**adenosine deaminase (C06G3.5) in Caenorhabditis elegans [H2KYI5]**

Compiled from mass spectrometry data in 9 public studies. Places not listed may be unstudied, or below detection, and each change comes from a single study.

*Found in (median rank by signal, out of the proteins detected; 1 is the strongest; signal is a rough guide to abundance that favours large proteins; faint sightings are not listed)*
whole body [rank 500 of 4900 (4 studies, 360 to 1300)]
young adult [rank 500 of 3200 (2 studies, 450 to 540)]
whole organism [rank 660 of 4100 (2 studies, 560 to 760)]
larva [rank 780 of 3300 (1 study)]
dauer larva [rank 1000 of 3100 (1 study)]